## 7 days of cold versus thermoneutrality: crude mitochondrial proteome of mouse brown fat

Wild-type mice were either kept at thermoneutrality (30 °C) or moved to 6 °C for 7 days. Crude mitochondria were then isolated from interscapular brown adipose tissue. A week of cold fully recruits brown fat, which expands and remodels its mitochondria for UCP1-dependent heat production. The crude fraction also contains lipid-droplet, ER and cytosolic material.

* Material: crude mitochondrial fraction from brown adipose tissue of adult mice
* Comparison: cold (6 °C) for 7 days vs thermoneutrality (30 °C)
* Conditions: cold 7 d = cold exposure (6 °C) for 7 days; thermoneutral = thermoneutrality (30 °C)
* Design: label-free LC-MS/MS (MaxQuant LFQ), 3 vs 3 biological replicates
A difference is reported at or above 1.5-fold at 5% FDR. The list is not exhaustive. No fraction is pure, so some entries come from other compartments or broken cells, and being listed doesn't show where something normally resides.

Of 719 proteins compared, 187 were higher and 125 lower in “cold 7 d” than in “thermoneutral”.

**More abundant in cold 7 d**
* Ehhadh – Peroxisomal bifunctional enzyme [Q9DBM2]  23-fold
* Fasn – Fatty acid synthase [P19096]  19-fold
* Acot11 – Acyl-coenzyme A thioesterase 11 [Q8VHQ9]  13-fold
* Ctsz – Cathepsin Z [Q9WUU7]  13-fold
* Cox17 – Cytochrome c oxidase copper chaperone [P56394]  11-fold
* Acly – ATP-citrate synthase [Q91V92]  8.9-fold
* Dhrs7 – Dehydrogenase/reductase SDR family member 7 [Q9CXR1]  6.9-fold
* Stom – Stomatin [P54116]  6.8-fold
* Abcd3 – ATP-binding cassette sub-family D member 3 [P55096]  6.6-fold
* Agpat2 – 1-acyl-sn-glycerol-3-phosphate acyltransferase beta [Q8K3K7]  6.4-fold
* Ucp3 – Putative mitochondrial transporter UCP3 [P56501]  5.9-fold
* Bcap31 – B-cell receptor-associated protein 31 [Q61335]  5.8-fold
* Hsd17b12 – Very-long-chain 3-oxoacyl-CoA reductase [O70503]  5.6-fold
* Ucp1 – Mitochondrial brown fat uncoupling protein 1 [P12242]  5.5-fold
* Mcee – Methylmalonyl-CoA epimerase, mitochondrial [Q9D1I5]  5.5-fold
* Rab1a – Ras-related protein Rab-1A [P62821]  5.3-fold
* Timm8b – Mitochondrial import inner membrane translocase subunit Tim8 B [P62077]  4.8-fold
* Hsd17b4 – Peroxisomal multifunctional enzyme type 2 [P51660]  4.2-fold
* Comtd1 – Catechol O-methyltransferase domain-containing protein 1 [Q8BIG7]  3.9-fold
* Sqor – Sulfide:quinone oxidoreductase, mitochondrial [Q9R112]  3.9-fold
* Timm13 – Mitochondrial import inner membrane translocase subunit Tim13 [P62075]  3.6-fold
* Mrpl41 – Large ribosomal subunit protein mL41 [Q9CQN7]  3.5-fold
* Timm8a1 – Mitochondrial import inner membrane translocase subunit Tim8 A [Q9WVA2]  3.4-fold
* Cat – Catalase [P24270]  3.4-fold
* Dnajc11 – DnaJ homolog subfamily C member 11 [Q5U458]  3.4-fold
* Tkt – Transketolase [P40142]  3.4-fold
* Ldha – L-lactate dehydrogenase A chain [P06151]  3.4-fold
* Lamtor5 – Ragulator complex protein LAMTOR5 [Q9D1L9]  3.3-fold
* Scp2 – Sterol carrier protein 2 [P32020]  3.2-fold
* Acox1 – Peroxisomal acyl-coenzyme A oxidase 1 [Q9R0H0]  3.2-fold
* Sacm1l – Phosphatidylinositol-3-phosphatase SAC1 [Q9EP69]  3.1-fold
* Mgll – Monoglyceride lipase [O35678]  3-fold
* Gapdh – Glyceraldehyde-3-phosphate dehydrogenase [P16858]  2.9-fold
* Gfm1 – Elongation factor G, mitochondrial [Q8K0D5]  2.9-fold
* Ppif – Peptidyl-prolyl cis-trans isomerase F, mitochondrial [Q99KR7]  2.9-fold
* Gpd1 – Glycerol-3-phosphate dehydrogenase [NAD(+)], cytoplasmic [P13707]  2.7-fold
* Msra – Mitochondrial peptide methionine sulfoxide reductase [Q9D6Y7]  2.7-fold
* Lamtor1 – Ragulator complex protein LAMTOR1 [Q9CQ22]  2.7-fold
* Rmdn3 – Regulator of microtubule dynamics protein 3 [Q3UJU9]  2.7-fold
* Cox20 – Cytochrome c oxidase assembly protein COX20, mitochondrial [Q9D7J4]  2.7-fold
* Hccs – Holocytochrome c-type synthase [P53702]  2.7-fold
* Reep5 – Receptor expression-enhancing protein 5 [Q60870]  2.7-fold
* Coa7 – Cytochrome c oxidase assembly factor 7 [Q921H9]  2.7-fold
* Tomm40 – Mitochondrial import receptor subunit TOM40 homolog [Q9QYA2]  2.6-fold
* Rpl8 – Large ribosomal subunit protein uL2 [P62918]  2.6-fold
* Eef2 – Elongation factor 2 [P58252]  2.6-fold
* Idh1 – Isocitrate dehydrogenase [NADP] cytoplasmic [O88844]  2.6-fold
* Chchd2 – Coiled-coil-helix-coiled-coil-helix domain-containing protein 2 [Q9D1L0]  2.6-fold
* Pgk1 – Phosphoglycerate kinase 1 [P09411]  2.5-fold
* Aifm2 – Ferroptosis suppressor protein 1 [Q8BUE4]  2.5-fold
* Atp2a2 – Sarcoplasmic/endoplasmic reticulum calcium ATPase 2 [O55143]  2.5-fold
* Hk1 – Hexokinase-1 [P17710]  2.5-fold
* Fdx1 – Adrenodoxin, mitochondrial [P46656]  2.5-fold
* Pam16 – Mitochondrial import inner membrane translocase subunit TIM16 [Q9CQV1]  2.4-fold
* Pnpla8 – Calcium-independent phospholipase A2-gamma [Q8K1N1]  2.4-fold
* Bsg – Basigin [P18572]  2.3-fold
* Mtres1 – Mitochondrial transcription rescue factor 1 [Q9CQF4]  2.3-fold
* Atpaf2 – ATP synthase mitochondrial F1 complex assembly factor 2 [Q91YY4]  2.3-fold
* Cars2 – Probable cysteine--tRNA ligase, mitochondrial [Q8BYM8]  2.2-fold
* Cyb5r1 – NADH-cytochrome b5 reductase 1 [Q9DB73]  2.2-fold
* Mtarc2 – Mitochondrial amidoxime reducing component 2 [Q922Q1]  2.2-fold
* Fabp5 – Fatty acid-binding protein 5 [Q05816]  2.2-fold
* Ccdc51 – Mitochondrial potassium channel [Q3URS9]  2.2-fold
* Acsf2 – Medium-chain acyl-CoA ligase ACSF2, mitochondrial [Q8VCW8]  2.1-fold
* Coa6 – Cytochrome c oxidase assembly factor 6 homolog [Q8BGD8]  2.1-fold
* Ywhab – 14-3-3 protein beta/alpha [Q9CQV8]  2.1-fold
* Letmd1 – LETM1 domain-containing protein 1 [Q924L1]  2.1-fold
* Ganab – Neutral alpha-glucosidase AB [Q8BHN3]  2.1-fold
* Acad11 – Acyl-CoA dehydrogenase family member 11 [Q80XL6]  2.1-fold
* Stoml2 – Stomatin-like protein 2, mitochondrial [Q99JB2]  2-fold
* Clpx – ATP-dependent clpX-like chaperone, mitochondrial [Q9JHS4]  2-fold
* Clpb – Mitochondrial disaggregase [Q60649]  2-fold
* Aldoa – Fructose-bisphosphate aldolase A [P05064]  2-fold
* Rab7a – Ras-related protein Rab-7a [P51150]  1.9-fold
* Fmo1 – Flavin-containing monooxygenase 1 [P50285]  1.9-fold
* Serpina3k – Serine protease inhibitor A3K [P07759]  1.9-fold
* Fabp3 – Fatty acid-binding protein, heart [P11404]  1.9-fold
* Cyb5b – Cytochrome b5 type B [Q9CQX2]  1.9-fold
* Coa3 – Cytochrome c oxidase assembly factor 3 homolog, mitochondrial [Q9D2R6]  1.9-fold
* Grpel1 – GrpE protein homolog 1, mitochondrial [Q99LP6]  1.9-fold
* Prdx6 – Peroxiredoxin-6 [O08709]  1.9-fold
* Lamp2 – Lysosome-associated membrane glycoprotein 2 [P17047]  1.9-fold
* Atp5f1d – ATP synthase F(1) complex subunit delta, mitochondrial [Q9D3D9]  1.9-fold
* Timm50 – Mitochondrial import inner membrane translocase subunit TIM50 [Q9D880]  1.9-fold
* Sec22b – Vesicle-trafficking protein SEC22b [O08547]  1.8-fold
* Fam210a – Protein FAM210A [Q8BGY7]  1.8-fold
* Sdhd – Succinate dehydrogenase [ubiquinone] cytochrome b small subunit, mitochondrial [Q9CXV1]  1.8-fold
* Cycs – Cytochrome c, somatic [P62897]  1.8-fold
* Oxa1l – Mitochondrial inner membrane protein OXA1L [Q8BGA9]  1.8-fold
* Acot2 – Acyl-coenzyme A thioesterase 2, mitochondrial [Q9QYR9]  1.8-fold
* Yme1l1 – ATP-dependent zinc metalloprotease YME1L1 [O88967]  1.8-fold
* Timm23 – Mitochondrial import inner membrane translocase subunit Tim23 [Q9WTQ8]  1.8-fold
* Mavs – Mitochondrial antiviral-signaling protein [Q8VCF0]  1.8-fold
* Hspa8 – Heat shock cognate 71 kDa protein [P63017]  1.8-fold
* Cpt1b – Carnitine O-palmitoyltransferase 1, muscle isoform [Q924X2]  1.8-fold
* Rplp2 – Large ribosomal subunit protein P2 [P99027]  1.8-fold
* Ephx2 – Bifunctional epoxide hydrolase 2 [P34914]  1.8-fold
* Hspa9 – Stress-70 protein, mitochondrial [P38647]  1.8-fold
* Mtx3 – Metaxin [D3YTP3]  1.8-fold
* Ppia – Peptidyl-prolyl cis-trans isomerase A [P17742]  1.8-fold
* Sars2 – Serine--tRNA ligase, mitochondrial [Q9JJL8]  1.8-fold
* Dnaja3 – DnaJ homolog subfamily A member 3, mitochondrial [Q99M87]  1.7-fold
* Letm1 – Mitochondrial proton/calcium exchanger protein [Q9Z2I0]  1.7-fold
* Chchd4 – Mitochondrial intermembrane space import and assembly protein 40 [Q8VEA4]  1.7-fold
* Anxa6 – Annexin A6 [P14824]  1.7-fold
* Eno1 – Alpha-enolase [P17182]  1.7-fold
* Lamp1 – Lysosome-associated membrane glycoprotein 1 [P11438]  1.7-fold
* Slc16a1 – Monocarboxylate transporter 1 [P53986]  1.7-fold
* Canx – Calnexin [P35564]  1.7-fold
* Mtch2 – Mitochondrial carrier homolog 2 [Q791V5]  1.7-fold
* Taco1 – Translational activator of cytochrome c oxidase 1 [Q8K0Z7]  1.7-fold
* Hint2 – Adenosine 5'-monophosphoramidase HINT2 [Q9D0S9]  1.7-fold
* Hsp90ab1 – Heat shock protein HSP 90-beta [P11499]  1.7-fold
* Rab18 – Ras-related protein Rab-18 [P35293]  1.7-fold
* Pgam1 – Phosphoglycerate mutase 1 [Q9DBJ1]  1.7-fold
* Ywhag – 14-3-3 protein gamma [P61982]  1.6-fold
* Fabp4 – Fatty acid-binding protein, adipocyte [P04117]  1.6-fold
* Sfxn5 – Sideroflexin-5 [Q925N0]  1.6-fold
* Rpl12 – Large ribosomal subunit protein uL11 [P35979]  1.6-fold
* Scpep1 – Retinoid-inducible serine carboxypeptidase [Q920A5]  1.6-fold
* Cdc42 – Cell division control protein 42 homolog [P60766]  1.6-fold
* Atp5f1c – ATP synthase F(1) complex subunit gamma, mitochondrial [Q91VR2]  1.6-fold
* Slc25a20 – Mitochondrial carnitine/acylcarnitine carrier protein [Q9Z2Z6]  1.6-fold
* Vwa8 – von Willebrand factor A domain-containing protein 8 [Q8CC88]  1.6-fold
* Timmdc1 – Complex I assembly factor TIMMDC1, mitochondrial [Q8BUY5]  1.6-fold
* Rab35 – Ras-related protein Rab-35 [Q6PHN9]  1.6-fold
* Mrps28 – Small ribosomal subunit protein bS1m [Q9CY16]  1.6-fold
* Atp1b3 – Sodium/potassium-transporting ATPase subunit beta-3 [P97370]  1.6-fold
* Atp1a2 – Sodium/potassium-transporting ATPase subunit alpha-2 [Q6PIE5]  1.6-fold
* Timm10b – Mitochondrial import inner membrane translocase subunit Tim10 B [Q9WV96]  1.6-fold
* Acsl1 – Long-chain-fatty-acid--CoA ligase 1 [P41216]  1.6-fold
* Calr – Calreticulin [P14211]  1.6-fold
* Hsdl2 – Hydroxysteroid dehydrogenase-like protein 2 [Q2TPA8]  1.6-fold
* Mlycd – Malonyl-CoA decarboxylase, mitochondrial [Q99J39]  1.6-fold
* Slc25a22 – Mitochondrial glutamate carrier 1 [Q9D6M3]  1.5-fold
* Apoa1 – Apolipoprotein A-I [Q00623]  1.5-fold
* Ak2 – Adenylate kinase 2, mitochondrial [Q9WTP6]  1.5-fold
* Poldip2 – Polymerase delta-interacting protein 2 [Q91VA6]  1.5-fold
* Prkcsh – Glucosidase 2 subunit beta [O08795]  1.5-fold

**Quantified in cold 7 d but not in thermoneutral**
* Acsl5 – Long-chain-fatty-acid--CoA ligase 5 [Q8JZR0]  3/3 replicates
* Apmap – Adipocyte plasma membrane-associated protein [Q9D7N9]  3/3 replicates
* Gk – Glycerol kinase [Q64516]  3/3 replicates
* Bdh1 – D-beta-hydroxybutyrate dehydrogenase, mitochondrial [Q80XN0]  3/3 replicates
* Mtco1 – Cytochrome c oxidase subunit 1 [P00397]  3/3 replicates
* Rab6b/Rab6a – Ras-related protein Rab-6B [P61294]  3/3 replicates
* Grsf1 – G-rich sequence factor 1 [Q8C5Q4]  3/3 replicates
* Dnajc15 – DnaJ homolog subfamily C member 15 [Q78YY6]  3/3 replicates
* Lman2 – Vesicular integral-membrane protein VIP36 [Q9DBH5]  3/3 replicates
* Tmem11 – Transmembrane protein 11, mitochondrial [Q8BK08]  3/3 replicates
* Gmpr – GMP reductase 1 [Q9DCZ1]  3/3 replicates
* Lonp2 – Lon protease homolog 2, peroxisomal [Q9DBN5]  3/3 replicates
* Pgd – 6-phosphogluconate dehydrogenase, decarboxylating [Q9DCD0]  3/3 replicates
* Hpdl – 4-hydroxyphenylpyruvate dioxygenase-like protein [Q8K248]  3/3 replicates
* Slc4a4 – Electrogenic sodium bicarbonate cotransporter 1 [O88343]  3/3 replicates
* Cend1 – Cell cycle exit and neuronal differentiation protein 1 [Q9JKC6]  3/3 replicates
* Nudt12 – NAD-capped RNA hydrolase NUDT12 [Q9DCN1]  3/3 replicates
* Timm17a – Mitochondrial import inner membrane translocase subunit Tim17-A [Q9Z0V8]  3/3 replicates
* Gja1 – Gap junction alpha-1 protein [P23242]  3/3 replicates
* Pex14 – Peroxisomal membrane protein PEX14 [Q9R0A0]  3/3 replicates
* Cox15 – Heme A synthase COX15 [Q8BJ03]  3/3 replicates
* G6pdx – Glucose-6-phosphate 1-dehydrogenase X [Q00612]  3/3 replicates
* Coa5 – Cytochrome c oxidase assembly factor 5 [Q99M07]  3/3 replicates
* Slc2a4 – Solute carrier family 2, facilitated glucose transporter member 4 [P14142]  3/3 replicates
* Wars2 – Tryptophan--tRNA ligase, mitochondrial [Q9CYK1]  3/3 replicates
* Plin2 – Perilipin-2 [P43883]  3/3 replicates
* Cpt1a – Carnitine O-palmitoyltransferase 1, liver isoform [P97742]  3/3 replicates
* Me1 – NADP-dependent malic enzyme [P06801]  3/3 replicates
* Tstd3 – Thiosulfate sulfurtransferase/rhodanese-like domain-containing protein 3 [Q9D0B5]  3/3 replicates
* Abhd6 – Monoacylglycerol lipase ABHD6 [Q8R2Y0]  3/3 replicates
* Timm29 – Mitochondrial import inner membrane translocase subunit Tim29 [Q8BGX2]  3/3 replicates
* Rplp1 – Large ribosomal subunit protein P1 [P47955]  3/3 replicates
* Slc25a10 – Mitochondrial dicarboxylate carrier [Q9QZD8]  3/3 replicates
* Mtch1 – Mitochondrial carrier homolog 1 [Q791T5]  3/3 replicates
* Rpl18 – Large ribosomal subunit protein eL18 [P35980]  3/3 replicates
* Mrs2 – Magnesium transporter MRS2 homolog, mitochondrial [Q5NCE8]  3/3 replicates
* Hacd2 – Very-long-chain (3R)-3-hydroxyacyl-CoA dehydratase 2 [Q9D3B1]  3/3 replicates
* Atp6v1b2 – V-type proton ATPase subunit B, brain isoform [P62814]  3/3 replicates
* Actn4 – Alpha-actinin-4 [P57780]  3/3 replicates
* Ckb – Creatine kinase B-type [Q04447]  3/3 replicates
* Rpl7 – Large ribosomal subunit protein uL30 [P14148]  3/3 replicates
* Atp6v1g1 – V-type proton ATPase subunit G 1 [Q9CR51]  3/3 replicates
* C3 – Complement C3 [P01027]  3/3 replicates
* Chp1 – Calcineurin B homologous protein 1 [P61022]  3/3 replicates
* Ybx1 – Y-box-binding protein 1 [P62960]  3/3 replicates
* Atp6v1a – V-type proton ATPase catalytic subunit A [P50516]  3/3 replicates
* Rpl6 – Large ribosomal subunit protein eL6 [P47911]  3/3 replicates
* Sgpl1 – Sphingosine-1-phosphate lyase 1 [Q8R0X7]  3/3 replicates

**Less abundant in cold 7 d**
* Plin4 – Perilipin-4 [O88492]  7.6-fold
* Ahnak – AHNAK nucleoprotein [E9Q616]  5.6-fold
* Ldhd – Probable D-lactate dehydrogenase, mitochondrial [Q7TNG8]  4.7-fold
* Coq8a – Atypical kinase COQ8A, mitochondrial [Q60936]  4.3-fold
* Ca3 – Carbonic anhydrase 3 [P16015]  3.4-fold
* Tmt1a – Methyltransferase like 7A1 [Q8C6B0]  3.2-fold
* Cmc1 – COX assembly mitochondrial protein homolog [Q9CPZ8]  3.2-fold
* Hist1h2bp/H2bc12/H2bc3/… – Histone H2B type 1-P [Q8CGP2]  3.1-fold
* Coq7 – NADPH-dependent 3-demethoxyubiquinone 3-hydroxylase, mitochondrial [P97478]  2.8-fold
* Cox6a1 – Cytochrome c oxidase subunit 6A1, mitochondrial [P43024]  2.7-fold
* Ndufb4 – NADH dehydrogenase [ubiquinone] 1 beta subcomplex subunit 4 [Q9CQC7]  2.7-fold
* Rtn4ip1 – NAD(P)H oxidoreductase RTN4IP1, mitochondrial [Q924D0]  2.7-fold
* Sdr39u1 – Epimerase family protein SDR39U1 [Q5M8N4]  2.6-fold
* Ehd2 – EH domain-containing protein 2 [Q8BH64]  2.6-fold
* Pck2 – Phosphoenolpyruvate carboxykinase [GTP], mitochondrial [Q8BH04]  2.5-fold
* Gcsh – Glycine cleavage system H protein, mitochondrial [Q91WK5]  2.5-fold
* Macrod1 – ADP-ribose glycohydrolase MACROD1 [Q922B1]  2.4-fold
* Cox7a1 – Cytochrome c oxidase subunit 7A1, mitochondrial [P56392]  2.4-fold
* Isoc2a – Isochorismatase domain-containing protein 2A [P85094]  2.4-fold
* H1-2 – Histone H1.2 [P15864]  2.4-fold
* Lipe – Hormone-sensitive lipase [P54310]  2.3-fold
* H4c1 – Histone H4 [P62806]  2.3-fold
* Acsm3 – Acyl-coenzyme A synthetase ACSM3, mitochondrial [Q3UNX5]  2.3-fold
* Alas1 – 5-aminolevulinate synthase, non-specific, mitochondrial [Q8VC19]  2.3-fold
* Ndufb3 – NADH dehydrogenase [ubiquinone] 1 beta subcomplex subunit 3 [Q9CQZ6]  2.3-fold
* Cox7a2 – Cytochrome c oxidase subunit 7A2, mitochondrial [P48771]  2.3-fold
* H2aj/H2ac12/Hist2h2aa1/… – Histone H2A.J [Q8R1M2]  2.2-fold
* Echdc1 – Ethylmalonyl-CoA decarboxylase [Q9D9V3]  2.2-fold
* Ndufab1 – Acyl carrier protein, mitochondrial [Q9CR21]  2.2-fold
* Prdx2 – Peroxiredoxin-2 [Q61171]  2.2-fold
* Plin1 – Perilipin-1 [Q8CGN5]  2.2-fold
* Coq9 – Ubiquinone biosynthesis protein COQ9, mitochondrial [Q8K1Z0]  2.2-fold
* Hscb – Iron-sulfur cluster co-chaperone protein HscB [Q8K3A0]  2.1-fold
* Coq6 – Ubiquinone biosynthesis monooxygenase COQ6, mitochondrial [Q8R1S0]  2.1-fold
* Serhl – Serine hydrolase-like protein [Q9EPB5]  2.1-fold
* Cox7c – Cytochrome c oxidase subunit 7C, mitochondrial [P17665]  2.1-fold
* Hba – Hemoglobin subunit alpha [P01942]  2-fold
* Gstz1 – Maleylacetoacetate isomerase [Q9WVL0]  2-fold
* Akr1b10 – aldose reductase [G5E895]  2-fold
* Acad10 – Acyl-CoA dehydrogenase family member 10 [Q8K370]  2-fold
* Mrpl37 – Large ribosomal subunit protein mL37 [Q921S7]  2-fold
* Echdc3 – Enoyl-CoA hydratase domain-containing protein 3, mitochondrial [Q9D7J9]  2-fold
* Fahd2a – Oxaloacetate tautomerase Fahd2a, mitochondrial [Q3TC72]  2-fold
* Nit2 – Omega-amidase NIT2 [Q9JHW2]  1.9-fold
* Park7 – Parkinson disease protein 7 homolog [Q99LX0]  1.9-fold
* Acot13 – Acyl-coenzyme A thioesterase 13 [Q9CQR4]  1.9-fold
* Pdk1 – [Pyruvate dehydrogenase (acetyl-transferring)] kinase isozyme 1, mitochondrial [Q8BFP9]  1.9-fold
* Coq3 – Ubiquinone biosynthesis O-methyltransferase, mitochondrial [Q8BMS4]  1.9-fold
* Auh – Methylglutaconyl-CoA hydratase, mitochondrial [Q9JLZ3]  1.9-fold
* Ivd – Isovaleryl-CoA dehydrogenase, mitochondrial [Q9JHI5]  1.9-fold
* Idh2 – Isocitrate dehydrogenase [NADP], mitochondrial [P54071]  1.9-fold
* Rmnd1 – Required for meiotic nuclear division protein 1 homolog [Q8CI78]  1.8-fold
* Aldh6a1 – Methylmalonate-semialdehyde/malonate-semialdehyde dehydrogenase [acylating], mitochondrial [Q9EQ20]  1.8-fold
* Coq5 – 2-methoxy-6-polyprenyl-1,4-benzoquinol methylase, mitochondrial [Q9CXI0]  1.8-fold
* Dbi – Acyl-CoA-binding protein [P31786]  1.8-fold
* Eci1 – Enoyl-CoA delta isomerase 1, mitochondrial [P42125]  1.8-fold
* Aldh2 – Aldehyde dehydrogenase, mitochondrial [P47738]  1.8-fold
* Micos13 – MICOS complex subunit MIC13 [Q8R404]  1.8-fold
* Tmem143 – Transmembrane protein 143 [Q8VD26]  1.8-fold
* Ppt1 – Palmitoyl-protein thioesterase 1 [O88531]  1.8-fold
* Mrpl49 – Large ribosomal subunit protein mL49 [Q9CQ40]  1.8-fold
* Aoc3 – Amine oxidase [copper-containing] 3 [O70423]  1.8-fold
* Ctsb – Cathepsin B [P10605]  1.7-fold
* Ndufb8 – NADH dehydrogenase [ubiquinone] 1 beta subcomplex subunit 8, mitochondrial [Q9D6J5]  1.7-fold
* Mrpl38 – Large ribosomal subunit protein mL38 [Q8K2M0]  1.7-fold
* Mrpl23 – Large ribosomal subunit protein uL23m [O35972]  1.7-fold
* Rac1/Rac3/Rac2 – Ras-related C3 botulinum toxin substrate 1 [P63001]  1.7-fold
* Phyh – Phytanoyl-CoA dioxygenase, peroxisomal [O35386]  1.7-fold
* Acadsb – Short/branched chain specific acyl-CoA dehydrogenase, mitochondrial [Q9DBL1]  1.7-fold
* Acad12 – Acyl-Coenzyme A dehydrogenase family, member 12 [D3Z7X0]  1.7-fold
* Gcdh – Glutaryl-CoA dehydrogenase, mitochondrial [Q60759]  1.7-fold
* Nmnat3 – Nicotinamide/nicotinic acid mononucleotide adenylyltransferase 3 [Q99JR6]  1.7-fold
* Mrpl46 – Large ribosomal subunit protein mL46 [Q9EQI8]  1.7-fold
* L2hgdh – L-2-hydroxyglutarate dehydrogenase, mitochondrial [Q91YP0]  1.7-fold
* Ndufb11 – NADH dehydrogenase [ubiquinone] 1 beta subcomplex subunit 11, mitochondrial [O09111]  1.7-fold
* Naxe – NAD(P)H-hydrate epimerase [Q8K4Z3]  1.7-fold
* Chchd1 – Small ribosomal subunit protein mS37 [Q9CQA6]  1.7-fold
* Cavin1 – Caveolae-associated protein 1 [O54724]  1.6-fold
* Glod4 – Glyoxalase domain-containing protein 4 [Q9CPV4]  1.6-fold
* Tufm – Elongation factor Tu, mitochondrial [Q8BFR5]  1.6-fold
* Suclg2 – Succinate--CoA ligase [GDP-forming] subunit beta, mitochondrial [Q9Z2I8]  1.6-fold
* Gstk1 – Glutathione S-transferase kappa 1 [Q9DCM2]  1.6-fold
* Hsd17b10 – 3-hydroxyacyl-CoA dehydrogenase type-2 [O08756]  1.6-fold
* Acaa2 – 3-ketoacyl-CoA thiolase, mitochondrial [Q8BWT1]  1.6-fold
* Vim – Vimentin [P20152]  1.6-fold
* Gnai2 – Guanine nucleotide-binding protein G(i) subunit alpha-2 [P08752]  1.6-fold
* Cox5a – Cytochrome c oxidase subunit 5A, mitochondrial [P12787]  1.6-fold
* Mrpl44 – Large ribosomal subunit protein mL44 [Q9CY73]  1.6-fold
* Fech – Ferrochelatase, mitochondrial [P22315]  1.6-fold
* Npc2 – NPC intracellular cholesterol transporter 2 [Q9Z0J0]  1.6-fold
* Oat – Ornithine aminotransferase, mitochondrial [P29758]  1.6-fold
* Hmgcl – Hydroxymethylglutaryl-CoA lyase, mitochondrial [P38060]  1.6-fold
* Ndufa8 – NADH dehydrogenase [ubiquinone] 1 alpha subcomplex subunit 8 [Q9DCJ5]  1.6-fold
* Ndufb7 – NADH dehydrogenase [ubiquinone] 1 beta subcomplex subunit 7 [Q9CR61]  1.6-fold
* Cavin2 – Caveolae-associated protein 2 [Q63918]  1.6-fold
* Ndufb9 – NADH dehydrogenase [ubiquinone] 1 beta subcomplex subunit 9 [Q9CQJ8]  1.6-fold
* Mrpl1 – Large ribosomal subunit protein uL1m [Q99N96]  1.5-fold
* Cox6c – Cytochrome c oxidase subunit 6C [Q9CPQ1]  1.5-fold
* Marcks – Myristoylated alanine-rich C-kinase substrate [P26645]  1.5-fold
* Coq4 – Ubiquinone biosynthesis protein COQ4 homolog, mitochondrial [Q8BGB8]  1.5-fold
* Mrpl19 – Large ribosomal subunit protein bL19m [Q9D338]  1.5-fold
* Cox6b1 – Cytochrome c oxidase subunit 6B1 [P56391]  1.5-fold
* Ndufa10 – NADH dehydrogenase [ubiquinone] 1 alpha subcomplex subunit 10, mitochondrial [Q99LC3]  1.5-fold
* Spr – Sepiapterin reductase [Q64105]  1.5-fold
* Cryz – Quinone oxidoreductase [P47199]  1.5-fold
* Hsd17b8 – (3R)-3-hydroxyacyl-CoA dehydrogenase [P50171]  1.5-fold

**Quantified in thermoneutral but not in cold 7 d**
* Ctsf – Cathepsin F [Q9R013]  3/3 replicates
* Mtnd1 – NADH-ubiquinone oxidoreductase chain 1 [P03888]  3/3 replicates
* Mrpl39 – Large ribosomal subunit protein mL39 [Q9JKF7]  3/3 replicates
* H1-4/H1-1 – Histone H1.4 [P43274]  3/3 replicates
* Maip1 – m-AAA protease-interacting protein 1, mitochondrial [Q8BHE8]  3/3 replicates
* Sirt3 – NAD-dependent protein deacetylase sirtuin-3 [Q8R104]  3/3 replicates
* Apoe – Apolipoprotein E [P08226]  3/3 replicates
* Cyp27a1 – Sterol 26-hydroxylase, mitochondrial [Q9DBG1]  3/3 replicates
* Dmac2l – ATP synthase subunit s, mitochondrial [Q9CRA7]  3/3 replicates
* Tpp1 – Tripeptidyl-peptidase 1 [O89023]  3/3 replicates
* Gnaq – Guanine nucleotide-binding protein G(q) subunit alpha [P21279]  3/3 replicates
* H6pd – GDH/6PGL endoplasmic bifunctional protein [Q8CFX1]  3/3 replicates
* Mrpl22 – Large ribosomal subunit protein uL22m [Q8BU88]  3/3 replicates
* Mrps10 – Small ribosomal subunit protein uS10m [Q80ZK0]  3/3 replicates
* Gstm7/Gstm2/Gstm1 – Glutathione S-transferase Mu 7 [Q80W21]  3/3 replicates
* Rpl13 – Large ribosomal subunit protein eL13 [P47963]  3/3 replicates
* Tomm7 – Mitochondrial import receptor subunit TOM7 homolog [Q9D173]  3/3 replicates
* Arsa/Galns – Arylsulfatase A [P50428]  3/3 replicates
* Mipep – Mitochondrial intermediate peptidase [A6H611]  3/3 replicates

Lipogenic enzymes rise sharply: fatty acid synthase, ATP-citrate synthase, AGPAT2, and 6-phosphogluconate dehydrogenase, which is detected only in the cold. This is consistent with the known coupling of fat synthesis to thermogenesis in recruited brown fat. UCP1 and UCP3 are higher, while several histones and perilipin-4 are lower.